**Peptidylprolyl isomerase (I79_012022) in Cricetulus griseus [G3HMQ0]**

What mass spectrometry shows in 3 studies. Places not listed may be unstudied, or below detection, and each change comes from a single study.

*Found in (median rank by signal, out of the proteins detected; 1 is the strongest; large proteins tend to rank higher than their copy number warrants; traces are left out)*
CHO cells — #180 of 1100 (1 study)
V79 cells — #580 of 2200 (1 study)

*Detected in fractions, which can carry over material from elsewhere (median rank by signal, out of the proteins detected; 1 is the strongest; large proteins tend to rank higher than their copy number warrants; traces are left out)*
CHO cells, subcellular fractions pooled — #160 of 4600 (1 study)